# GB1, Guanine nucleotide-binding protein subunit beta in Arabidopsis thaliana

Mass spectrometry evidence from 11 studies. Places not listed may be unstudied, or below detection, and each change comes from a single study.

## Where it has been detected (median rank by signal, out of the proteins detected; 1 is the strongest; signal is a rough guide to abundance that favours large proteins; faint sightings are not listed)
- root: rank 3200 of 7600 (3 studies, 2700 to 4300)
- shoot: rank 2600 of 4800 (2 studies, 2300 to 2800)
- seedling: rank 3500 of 5600 (4 studies, 2200 to 3700)
- seed: rank 4700 of 7800 (1 study)
- whole plant: rank 4700 of 7600 (2 studies, 2400 to 7100)

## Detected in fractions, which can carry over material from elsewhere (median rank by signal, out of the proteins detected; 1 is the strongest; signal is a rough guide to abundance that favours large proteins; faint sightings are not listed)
- root, plasma membrane: rank 1000 of 4800 (1 study)

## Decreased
- Arabidopsis thaliana suspension cell cultures; phosphate vs phosphate-starved: quantified only in starved (n=4)